# Protein content of untreated human THP-1 monocytic cells [1-265 of 2385]

THP-1 is a human monocytic cell line derived from childhood acute monocytic leukemia and is widely used as a model for blood monocytes. These undifferentiated cells were kept in culture medium alone for 24 hours. They served as the negative control in a screen of engineered nanomaterials, and whole-cell protein extracts were analysed by label-free mass spectrometry.

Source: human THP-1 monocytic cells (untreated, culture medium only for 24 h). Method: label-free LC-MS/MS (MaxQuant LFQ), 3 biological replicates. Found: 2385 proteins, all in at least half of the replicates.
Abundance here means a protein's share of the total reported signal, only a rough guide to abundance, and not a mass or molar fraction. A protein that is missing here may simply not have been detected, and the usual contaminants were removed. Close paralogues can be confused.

ACTB [P60709]: 5.9%; CAP1 [Q01518]: 2.4%; H4C1 [P62805]: 2%; ENO1 [P06733]: 1.6%; H2BC21/H2BC3/H2BC17/… [Q16778]: 1.6%; HSP90AB1 [P08238]: 1.6%; HSPA8 [P11142]: 1.5%; HSPA5 [P11021]: 1.2%; EEF1A1P5/EEF1A1 [Q5VTE0]: 1.2%; ALDOA [P04075]: 1.2%; H2AX [P16104]: 1.1%; TUBA1B [P68363]: 1.1%; H3-3A/H3C1/H3-4 [P84243]: 1.1%; P4HB [P07237]: 0.96%; HSP90B1 [P14625]: 0.9%; NCL [P19338]: 0.87%; TMSB4X [P62328]: 0.84%; TPM3 [P06753]: 0.82%; PPIA [P62937]: 0.81%; HSPD1 [P10809]: 0.79%.
CA2 [P00918]: 0.78%; MYH9 [P35579]: 0.72%; PKM [P14618]: 0.72%; TUBB4B [P68371]: 0.65%; HSPB1 [P04792]: 0.62%; PGK1 [P00558]: 0.62%; PDIA3 [P30101]: 0.61%; MSN [P26038]: 0.6%; CFL1 [P23528]: 0.58%; LMNA [P02545]: 0.54%; HNRNPA2B1 [P22626]: 0.51%; HNRNPU [Q00839]: 0.5%; PTMA [P06454]: 0.48%; HSP90AA1 [P07900]: 0.48%; CALR [P27797]: 0.46%; LCP1 [P13796]: 0.44%; PRDX1 [Q06830]: 0.42%; GAPDH [P04406]: 0.42%; HSPE1 [P61604]: 0.4%; TLN1 [Q9Y490]: 0.38%.
LGALS1 [P09382]: 0.38%; HSPA9 [P38646]: 0.37%; HNRNPK [P61978]: 0.37%; PRKDC [P78527]: 0.36%; EEF2 [P13639]: 0.36%; PDIA6 [Q15084]: 0.35%; ATP5F1A [P25705]: 0.34%; PFN1 [P07737]: 0.32%; ACTN4 [O43707]: 0.32%; CALM2 [E7EMB3]: 0.31%; LDHB [P07195]: 0.3%; CLIC1 [O00299]: 0.3%; YWHAZ [P63104]: 0.29%; NPM1 [P06748]: 0.29%; GANAB [Q14697]: 0.29%; HNRNPA1/HNRNPA1L2 [P09651]: 0.29%; CORO1A [P31146]: 0.28%; H1-4 [P10412]: 0.28%; RPLP2 [P05387]: 0.26%; ATP5F1B [P06576]: 0.26%.
PARP1 [P09874]: 0.26%; S100A4 [P26447]: 0.25%; CSE1L [P55060]: 0.25%; TPI1 [P60174]: 0.24%; H2AC14/H2AC12/H2AJ/… [Q99878]: 0.24%; CLTC [Q00610]: 0.24%; CANX [P27824]: 0.24%; UBC [B4DV12]: 0.23%; H2BC14/H2BC15/H2BC9/… [Q99879]: 0.23%; UBA1 [P22314]: 0.23%; TAGLN2 [P37802]: 0.22%; ANXA1 [P04083]: 0.22%; EEF1D [P29692]: 0.22%; FASN [P49327]: 0.22%; TXN [P10599]: 0.21%; CCT8 [P50990]: 0.21%; LDHA [P00338]: 0.21%; HNRNPM [P52272]: 0.21%; STMN1 [P16949]: 0.21%; PPIB [P23284]: 0.21%.
NME2/NME2P1 [P22392]: 0.2%; TKT [P29401]: 0.2%; AHNAK [Q09666]: 0.2%; H1-5 [P16401]: 0.2%; EEF1G [P26641]: 0.2%; CCT3 [P49368]: 0.2%; PLEC [Q15149]: 0.19%; RPSA [P08865]: 0.19%; LMNB1 [P20700]: 0.19%; GSTP1 [P09211]: 0.19%; MYL6 [P60660]: 0.19%; SFPQ [P23246]: 0.19%; CAPG [P40121]: 0.19%; ANXA2/ANXA2P2 [P07355]: 0.19%; TALDO1 [P37837]: 0.19%; RAN [P62826]: 0.19%; MDH2 [P40926]: 0.19%; RNH1 [P13489]: 0.18%; XRCC6 [P12956]: 0.18%; IQGAP1 [P46940]: 0.18%.
VCP [P55072]: 0.18%; MDH1 [P40925]: 0.18%; CAT [P04040]: 0.18%; SAMHD1 [Q9Y3Z3]: 0.18%; KHSRP [Q92945]: 0.18%; RPS19 [P39019]: 0.18%; SYNCRIP [O60506]: 0.17%; PDIA4 [P13667]: 0.17%; HNRNPD [Q14103]: 0.17%; DDX5 [P17844]: 0.17%; HNRNPH1 [P31943]: 0.17%; EPRS1 [P07814]: 0.16%; ERP29 [P30040]: 0.16%; SLC25A5 [P05141]: 0.16%; RPS3 [P23396]: 0.16%; CES1 [P23141]: 0.16%; ANXA5 [P08758]: 0.15%; RPN1 [P04843]: 0.15%; RBMX [P38159]: 0.15%; ANXA6 [P08133]: 0.15%.
ITGB2 [P05107]: 0.15%; SRSF3 [P84103]: 0.15%; CAPZA1 [P52907]: 0.15%; PRDX6 [P30041]: 0.15%; ARPC4 [P59998]: 0.14%; TUBB [P07437]: 0.14%; EZR [P15311]: 0.14%; SRSF1 [Q07955]: 0.14%; ZYX [Q15942]: 0.14%; PPT1 [P50897]: 0.14%; POP1 [Q99575]: 0.14%; DHX9 [Q08211]: 0.14%; RPL7A [P62424]: 0.14%; ACLY [P53396]: 0.14%; CCT4 [P50991]: 0.13%; XRCC5 [P13010]: 0.13%; SERBP1 [Q8NC51]: 0.13%; RPL13 [P26373]: 0.13%; VARS1 [P26640]: 0.13%; ARHGDIB [P52566]: 0.13%.
YBX1 [P67809]: 0.13%; RPL4 [P36578]: 0.13%; YWHAG [P61981]: 0.13%; PARK7 [Q99497]: 0.13%; EIF4A1 [P60842]: 0.13%; HYOU1 [Q9Y4L1]: 0.13%; HNRNPC [P07910]: 0.12%; ARHGDIA [P52565]: 0.12%; PABPC1 [P11940]: 0.12%; GSN [P06396]: 0.12%; CCT6A [P40227]: 0.12%; DDX17 [Q92841]: 0.12%; RPS18 [P62269]: 0.12%; RPS8 [P62241]: 0.12%; VDAC1 [P21796]: 0.12%; YWHAB [P31946]: 0.12%; HNRNPA3 [P51991]: 0.12%; WDR1 [O75083]: 0.12%; TRIM28 [Q13263]: 0.12%; TMPO [P42167]: 0.12%.
RPS13 [P62277]: 0.12%; DYNC1H1 [Q14204]: 0.11%; KPNB1 [Q14974]: 0.11%; ACTN1 [P12814]: 0.11%; PAICS [P22234]: 0.11%; STIP1 [P31948]: 0.11%; RPS4X [P62701]: 0.11%; MCM6 [Q14566]: 0.11%; HNRNPL [P14866]: 0.11%; HMGB1 [P09429]: 0.11%; GPX1 [P07203]: 0.11%; RPS14 [P62263]: 0.11%; SND1 [Q7KZF4]: 0.1%; PABPC4 [Q13310]: 0.1%; MCM3 [P25205]: 0.1%; CAPZB [P47756]: 0.1%; MCM7 [P33993]: 0.1%; RPS25 [P62851]: 0.099%; SH3BGRL3 [Q9H299]: 0.099%; RPL6 [Q02878]: 0.098%.
TCP1 [P17987]: 0.097%; EIF4G1 [Q04637]: 0.097%; PTBP1 [P26599]: 0.096%; ACTR3 [P61158]: 0.096%; AK2 [P54819]: 0.096%; RPS16 [P62249]: 0.096%; LRPPRC [P42704]: 0.096%; PDCD6IP [Q8WUM4]: 0.095%; DDX39B [Q13838]: 0.095%; TBCA [O75347]: 0.095%; CTPS1 [P17812]: 0.094%; CCT2 [P78371]: 0.094%; HSPA4 [P34932]: 0.094%; ARPC1B [O15143]: 0.094%; PGD [P52209]: 0.093%; FABP5 [Q01469]: 0.093%; PA2G4 [Q9UQ80]: 0.093%; SH3BGRL [O75368]: 0.092%; FUBP1 [Q96AE4]: 0.092%; ATIC [P31939]: 0.091%.
NASP [P49321]: 0.091%; PSMA1 [P25786]: 0.09%; IDH2 [P48735]: 0.09%; PRKCSH [P14314]: 0.09%; CCT7 [Q99832]: 0.089%; MATR3 [P43243]: 0.088%; GLO1 [Q04760]: 0.088%; RPS9 [P46781]: 0.088%; RAC2 [B1AH77]: 0.087%; COTL1 [Q14019]: 0.087%; PEBP1 [P30086]: 0.087%; CCT5 [P48643]: 0.086%; COPA [P53621]: 0.086%; RPS10 [P46783]: 0.085%; FLNB [O75369]: 0.085%; EEF1B2 [P24534]: 0.084%; RPL23A [P62750]: 0.084%; MACROH2A1 [O75367]: 0.084%; HSPA1B/HSPA1A [P0DMV9]: 0.084%; S100A11 [P31949]: 0.084%.
HADHB [P55084]: 0.082%; RUVBL2 [Q9Y230]: 0.082%; HCLS1 [P14317]: 0.082%; HADHA [P40939]: 0.082%; RPL7 [P18124]: 0.081%; PLIN3 [O60664]: 0.081%; ATP1A1 [P05023]: 0.081%; FSCN1 [Q16658]: 0.081%; AHCY [P23526]: 0.081%; BASP1 [P80723]: 0.08%; MTHFD1 [P11586]: 0.08%; RNPEP [Q9H4A4]: 0.079%; RBBP4 [Q09028]: 0.079%; FUS [P35637]: 0.079%; RANBP1 [P43487]: 0.078%; RPS3A [P61247]: 0.077%; IMPDH2 [P12268]: 0.077%; EIF4H [Q15056]: 0.076%; HMGN2 [P05204]: 0.076%; S100A6 [P06703]: 0.076%.
SRP14 [P37108]: 0.076%; ALDH2 [P05091]: 0.076%; CACYBP [Q9HB71]: 0.076%; SRSF6 [Q13247]: 0.076%; VIM [P08670]: 0.075%; TPM4 [P67936]: 0.074%; DPYSL2 [Q16555]: 0.074%; RPS2 [P15880]: 0.074%; NAPRT [Q6XQN6]: 0.073%; UBE2N [P61088]: 0.073%; TUFM [P49411]: 0.073%; SET [Q01105]: 0.071%; APEX1 [P27695]: 0.071%; PSME1 [Q06323]: 0.071%; TPR [P12270]: 0.071%; TMSB10 [P63313]: 0.071%; PCBP1 [Q15365]: 0.071%; SLC25A3 [Q00325]: 0.07%; ZMPSTE24 [O75844]: 0.07%; RPS5 [P46782]: 0.07%.
SHMT2 [P34897]: 0.07%; MCM5 [P33992]: 0.069%; SRSF7 [Q16629]: 0.069%; PRDX2 [P32119]: 0.069%; FERMT3 [Q86UX7]: 0.069%.

The most abundant proteins are what one expects of a proliferating cultured cell: cytoplasmic actin, glycolytic enzymes such as enolase, aldolase and pyruvate kinase, chaperones of the HSP90 and HSP70 families, and core histones. Leukocyte-enriched cytoskeletal proteins such as plastin-2 and moesin also rank high, in keeping with the cells' haematopoietic origin. Values are each protein's share of the total measured protein signal, not absolute amounts.